## Rattus norvegicus Gpatch1 G patch domain containing 1 [A0ABK0L2T3]

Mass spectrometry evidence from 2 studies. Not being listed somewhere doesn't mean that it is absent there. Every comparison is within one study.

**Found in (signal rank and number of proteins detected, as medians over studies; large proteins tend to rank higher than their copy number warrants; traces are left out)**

  cultured neuronal cells: no. 4300 of 6300 (1 study)
  INS-1E cells: no. 5700 of 10000 (1 study)

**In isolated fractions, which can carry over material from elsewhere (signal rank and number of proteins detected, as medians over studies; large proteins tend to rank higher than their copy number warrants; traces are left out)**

  INS-1E cells, nucleus: no. 2300 of 9300 (1 study)

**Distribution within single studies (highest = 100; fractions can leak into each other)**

  fractions of INS-1E cells: nucleus 100, membranes 35, whole 18

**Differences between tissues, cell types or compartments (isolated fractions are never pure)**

  membrane fraction vs total lysate, in Rattus norvegicus INS-1E cells: 1.5-fold higher (n=3)
  nucleus vs total lysate, in Rattus norvegicus INS-1E cells: 5.1-fold higher (n=3)